# Macaca mulatta E2 ubiquitin-conjugating enzyme (UBE2D2)

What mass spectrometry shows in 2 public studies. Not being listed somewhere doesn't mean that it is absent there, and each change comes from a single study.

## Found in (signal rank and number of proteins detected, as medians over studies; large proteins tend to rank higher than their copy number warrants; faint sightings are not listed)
- pituitary gland	#770 of 7200 (1 study)
- spleen	#860 of 6400 (1 study)
- hypothalamus	#880 of 6100 (1 study)
- superior temporal gyrus	#900 of 6000 (1 study)
- femoral vein	#840 of 3300 (1 study)
- liver	#1300 of 4900 (1 study)
- seminal plasma	#1000 of 1600 (1 study)